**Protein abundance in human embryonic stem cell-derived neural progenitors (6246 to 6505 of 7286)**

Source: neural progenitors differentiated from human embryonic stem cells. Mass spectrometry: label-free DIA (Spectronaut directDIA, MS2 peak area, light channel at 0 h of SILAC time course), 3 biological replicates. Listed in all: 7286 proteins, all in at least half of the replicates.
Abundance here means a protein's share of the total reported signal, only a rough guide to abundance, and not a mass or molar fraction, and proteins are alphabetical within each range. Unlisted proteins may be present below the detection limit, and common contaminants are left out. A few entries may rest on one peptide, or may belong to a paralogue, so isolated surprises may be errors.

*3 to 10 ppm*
ABCB1 (ATP-dependent translocase ABCB1); ABHD13 (Protein ABHD13); ABLIM1 (Actin-binding LIM protein 1); ACSS3 (Acyl-CoA synthetase short-chain family member 3, mitochondrial); AFF4 (AF4/FMR2 family member 4); AK5 (Adenylate kinase isoenzyme 5); ALAD (Delta-aminolevulinic acid dehydratase); ALG12 (Dol-P-Man:Man(7)GlcNAc(2)-PP-Dol alpha-1,6-mannosyltransferase).
ALS2 (Alsin); ANKRD13A (Ankyrin repeat domain-containing protein 13A); ANO6 (Anoctamin-6); AP4S1 (AP-4 complex subunit sigma-1); APC2 (Adenomatous polyposis coli protein 2); APOBEC3F (DNA dC->dU-editing enzyme APOBEC-3F); ARHGAP19 (Rho GTPase-activating protein 19); ARHGAP33 (Rho GTPase-activating protein 33).
ARHGEF6 (Rho guanine nucleotide exchange factor 6); ARL10 (ADP-ribosylation factor-like protein 10); ARL14EP (ARL14 effector protein); ARMH3 (Armadillo-like helical domain-containing protein 3); ARNT2 (Aryl hydrocarbon receptor nuclear translocator 2); ASAP2 (Arf-GAP with SH3 domain, ANK repeat and PH domain-containing protein 2); ASPM (Abnormal spindle-like microcephaly-associated protein); ATF6 (Cyclic AMP-dependent transcription factor ATF-6 alpha).
ATG13 (Autophagy-related protein 13); ATG4C (Cysteine protease ATG4C); ATP11A (Phospholipid-transporting ATPase IH); AUTS2 (Autism susceptibility gene 2 protein); BACH1 (Transcription regulator protein BACH1); BACH2 (Transcription regulator protein BACH2); BBS7 (BBSome complex member BBS7); BEND5 (BEN domain-containing protein 5).
C7orf25 (UPF0415 protein C7orf25); CAMKMT (Calmodulin-lysine N-methyltransferase); CAPN5 (Calpain-5); CDH4 (Cadherin-4); CDIN1 (CDAN1-interacting nuclease 1); CDKN1B (Cyclin-dependent kinase inhibitor 1B); CENPN (Centromere protein N); CHAC2 (Glutathione-specific gamma-glutamylcyclotransferase 2).
CHCHD4 (Mitochondrial intermembrane space import and assembly protein 40); CHKB (Choline/ethanolamine kinase); CLK1 (Dual specificity protein kinase CLK1); CLK3 (Dual specificity protein kinase CLK3); COL1A1 (Collagen alpha-1(I) chain); COLEC12 (Collectin-12); COQ9 (Ubiquinone biosynthesis protein COQ9, mitochondrial); CPLX2 (Complexin-2).
CRLF3 (Cytokine receptor-like factor 3); CTNNA2 (Catenin alpha-2); CTU1 (Cytoplasmic tRNA 2-thiolation protein 1); DENND6A (Protein DENND6A); DIPK2A (Divergent protein kinase domain 2A); DNAL4 (Dynein axonemal light chain 4); DONSON (Protein downstream neighbor of Son); DPF3 (Zinc finger protein DPF3).
DUSP6 (Dual specificity protein phosphatase 6); DYNC2LI1 (Cytoplasmic dynein 2 light intermediate chain 1); E2F3 (Transcription factor E2F3); EEF1AKMT2 (EEF1A lysine methyltransferase 2); EEF2K (Eukaryotic elongation factor 2 kinase); EGFR (Epidermal growth factor receptor); ENGASE (Cytosolic endo-beta-N-acetylglucosaminidase); EPS8 (Epidermal growth factor receptor kinase substrate 8).
ESRRB (Steroid hormone receptor ERR2); FAM193B (Protein FAM193B); FAM53C (Protein FAM53C); FANCA (Fanconi anemia group A protein); FANCB (Fanconi anemia group B protein); FBXW9 (F-box/WD repeat-containing protein 9); FGF13 (Fibroblast growth factor 13); FHIP1B (FHF complex subunit HOOK-interacting protein 1B).
FHIP2B (FHF complex subunit HOOK-interacting protein 2B); FHOD1 (FH1/FH2 domain-containing protein 1); FKRP (Ribitol 5-phosphate transferase FKRP); FNDC3B (Fibronectin type III domain-containing protein 3B); GARRE1 (Granule associated Rac and RHOG effector protein 1); GDE1 (Glycerophosphodiester phosphodiesterase 1); GDPD1 (Lysophospholipase D GDPD1); GKAP1 (G kinase-anchoring protein 1).
GORAB (RAB6-interacting golgin); GPAM (Glycerol-3-phosphate acyltransferase 1, mitochondrial); GPATCH1 (G patch domain-containing protein 1); GPBP1 (Vasculin); GPD1L (Glycerol-3-phosphate dehydrogenase 1-like protein); GPSM2 (G-protein-signaling modulator 2); GTF2H3 (General transcription factor IIH subunit 3); GTF2H5 (General transcription factor IIH subunit 5).
GXYLT1 (Glucoside xylosyltransferase 1); HAUS7 (HAUS augmin-like complex subunit 7); ICE1 (Little elongation complex subunit 1); IFT46 (Intraflagellar transport protein 46 homolog); IFT56 (Intraflagellar transport protein 56); ING4 (Inhibitor of growth protein 4); IPO13 (Importin-13); IREB2 (Iron-responsive element-binding protein 2).
ITGA7 (Integrin alpha-7); JAG1 (Protein jagged-1); KANK1 (KN motif and ankyrin repeat domain-containing protein 1); KAT5 (Histone acetyltransferase KAT5); KBTBD7 (Kelch repeat and BTB domain-containing protein 7); KCTD12 (BTB/POZ domain-containing protein KCTD12); KCTD2 (BTB/POZ domain-containing protein KCTD2); KCTD9 (BTB/POZ domain-containing protein KCTD9).
KDM6A (Lysine-specific demethylase 6A); KIAA1671 (Uncharacterized protein KIAA1671); KIF21B (Kinesin-like protein KIF21B); KLHDC2 (Kelch domain-containing protein 2); KLHL11 (Kelch-like protein 11); KLHL7 (Kelch-like protein 7); KMT5C (Histone-lysine N-methyltransferase KMT5C); KYAT1 (Kynurenine--oxoglutarate transaminase 1).
L3MBTL3 (Lethal(3)malignant brain tumor-like protein 3); LIN37 (Protein lin-37 homolog); LMBR1L (Protein LMBR1L); LYRM1 (LYR motif-containing protein 1); MAF1 (Repressor of RNA polymerase III transcription MAF1 homolog); MAP7 (Ensconsin); MAPK11 (Mitogen-activated protein kinase 11); MBLAC2 (Acyl-coenzyme A thioesterase MBLAC2).
MCUR1 (Mitochondrial calcium uniporter regulator 1); MIF4GD (MIF4G domain-containing protein); MMADHC (Cobalamin trafficking protein CblD); MRNIP (MRN complex-interacting protein); MRPL51 (Large ribosomal subunit protein mL51); MRTFA (Myocardin-related transcription factor A); MSL3 (MSL complex subunit 3); MTMR7 (Phosphatidylinositol-3-phosphate phosphatase MTMR7).
MTSS2 (Protein MTSS 2); MTX3 (Metaxin-3); MVB12B (Multivesicular body subunit 12B); NACAD (NAC-alpha domain-containing protein 1); NDEL1 (Nuclear distribution protein nudE-like 1); NDRG1 (Protein NDRG1); NECTIN3 (Nectin-3); NEIL2 (Endonuclease 8-like 2).
NEK4 (Serine/threonine-protein kinase Nek4); NFATC2IP (NFATC2-interacting protein); NGEF (Ephexin-1); NLGN1 (Neuroligin-1); NUDT6 (Nucleoside diphosphate-linked moiety X motif 6); OPTN (Optineurin); ORC1 (Origin recognition complex subunit 1); OTUD5 (OTU domain-containing protein 5).
PACC1 (Proton-activated chloride channel); PACS2 (Phosphofurin acidic cluster sorting protein 2); PAN2 (PAN2-PAN3 deadenylation complex catalytic subunit PAN2); PARL (Presenilin-associated rhomboid-like protein, mitochondrial); PARP16 (Protein mono-ADP-ribosyltransferase PARP16); PCDHB2 (Protocadherin beta-2); PCNT (Pericentrin); PDSS2 (All trans-polyprenyl-diphosphate synthase PDSS2).
PDZD8 (PDZ domain-containing protein 8); PELI2 (E3 ubiquitin-protein ligase pellino homolog 2); PEX16 (Peroxisomal membrane protein PEX16); PGAP1 (GPI inositol-deacylase); PGS1 (CDP-diacylglycerol--glycerol-3-phosphate 3-phosphatidyltransferase, mitochondrial); PHF1 (PHD finger protein 1); PHF20L1 (PHD finger protein 20-like protein 1); PI4KA (Phosphatidylinositol 4-kinase alpha).
PI4KB (Phosphatidylinositol 4-kinase beta); PLBD1 (Phospholipase B-like 1); PLEKHO1 (Pleckstrin homology domain-containing family O member 1); PLS1 (Plastin-1); PLTP (Phospholipid transfer protein); PM20D2 (Xaa-Arg dipeptidase); PMEL (Melanocyte protein PMEL); PNMA8A (Paraneoplastic antigen-like protein 8A).
PPP2R3A (Serine/threonine-protein phosphatase 2A regulatory subunit B'' subunit alpha); PRDM2 (PR domain zinc finger protein 2); PRKG1 (cGMP-dependent protein kinase 1); PRKRIP1 (PRKR-interacting protein 1); PRKX (cAMP-dependent protein kinase catalytic subunit PRKX); PRR11 (Proline-rich protein 11); PWWP2A (PWWP domain-containing protein 2A); RAB24 (Ras-related protein Rab-24).
RABGAP1L (Rab GTPase-activating protein 1-like); RAD17 (Cell cycle checkpoint protein RAD17); RAPGEF6 (Rap guanine nucleotide exchange factor 6); RASSF8 (Ras association domain-containing protein 8); RCBTB1 (RCC1 and BTB domain-containing protein 1); REM2 (GTP-binding protein REM 2); RGPD5 (RANBP2-like and GRIP domain-containing protein 5/6); RHPN2 (Rhophilin-2).
RIMS2 (Regulating synaptic membrane exocytosis protein 2); RNASEH1 (Ribonuclease H1); RNASET2 (Ribonuclease T2); RNF41 (E3 ubiquitin-protein ligase NRDP1); RNPC3 (RNA-binding region-containing protein 3); RSPRY1 (RING finger and SPRY domain-containing protein 1); SARAF (Store-operated calcium entry-associated regulatory factor); SATB1 (DNA-binding protein SATB1).
SEC11C (Signal peptidase complex catalytic subunit SEC11C); SELENOO (Protein adenylyltransferase SelO, mitochondrial); SEZ6L2 (Seizure 6-like protein 2); SGO1 (Shugoshin 1); SHARPIN (Sharpin); SLC17A5 (Sialin); SLC26A6 (Solute carrier family 26 member 6); SLC29A2 (Equilibrative nucleoside transporter 2).
SLC35A2 (UDP-galactose translocator); SLC39A1 (Zinc transporter ZIP1); SMYD4 (Protein-lysine N-methyltransferase SMYD4); SNX11 (Sorting nexin-11); SORL1 (Sortilin-related receptor); SPIN2A/SPIN2B (Spindlin-2A); SPIRE1 (Protein spire homolog 1); SRGAP1 (SLIT-ROBO Rho GTPase-activating protein 1).
STARD4 (StAR-related lipid transfer protein 4); STK25 (Serine/threonine-protein kinase 25); STON2 (Stonin-2); STX17 (Syntaxin-17); STXBP2 (Syntaxin-binding protein 2); SUPT20H (Transcription factor SPT20 homolog); TAX1BP1 (Tax1-binding protein 1); TBC1D20 (TBC1 domain family member 20).
TCTN3 (Tectonic-3); TFDP2 (Transcription factor Dp-2); TIMM29 (Mitochondrial import inner membrane translocase subunit Tim29); TMED3 (Transmembrane emp24 domain-containing protein 3); TMEM222 (Transmembrane protein 222); TMEM39B (Transmembrane protein 39B); TMEM94 (Transmembrane protein 94); TMLHE (Trimethyllysine dioxygenase, mitochondrial).
TPGS1 (Tubulin polyglutamylase complex subunit 1); TPST1 (Protein-tyrosine sulfotransferase 1); TRAPPC10 (Trafficking protein particle complex subunit 10); TRIM11 (E3 ubiquitin-protein ligase TRIM11); TRIM27 (Zinc finger protein RFP); TRIM41 (E3 ubiquitin-protein ligase TRIM41); TRMT2A (tRNA (uracil-5-)-methyltransferase homolog A); TSC22D4 (TSC22 domain family protein 4).
TSPYL1 (Testis-specific Y-encoded-like protein 1); TSPYL4 (Testis-specific Y-encoded-like protein 4); TSTD2 (Thiosulfate sulfurtransferase/rhodanese-like domain-containing protein 2); TTC7B (Tetratricopeptide repeat protein 7B); TUBGCP6 (Gamma-tubulin complex component 6); TUT1 (Speckle targeted PIP5K1A-regulated poly(A) polymerase); UBE2F (NEDD8-conjugating enzyme UBE2F); UBE3D (E3 ubiquitin-protein ligase E3D).
USP16 (Ubiquitin carboxyl-terminal hydrolase 16); VAMP2 (Vesicle-associated membrane protein 2); VCAM1 (Vascular cell adhesion protein 1); VPS13B (Intermembrane lipid transfer protein VPS13B); WDR59 (GATOR2 complex protein WDR59); WDR7 (WD repeat-containing protein 7); WDR83OS (PAT complex subunit Asterix); XKR7 (XK-related protein 7).
YOD1 (Ubiquitin thioesterase OTU1); ZBTB39 (Zinc finger and BTB domain-containing protein 39); ZC3H10 (Zinc finger CCCH domain-containing protein 10); ZC3H8 (Zinc finger CCCH domain-containing protein 8); ZFYVE9 (Zinc finger FYVE domain-containing protein 9); ZMYM1 (Zinc finger MYM-type protein 1); ZNF268 (Zinc finger protein 268); ZNF358 (Zinc finger protein 358).
ZNF503 (Zinc finger protein 503); ZNF646 (Zinc finger protein 646); ZNF710 (Zinc finger protein 710); ZNRF2 (E3 ubiquitin-protein ligase ZNRF2).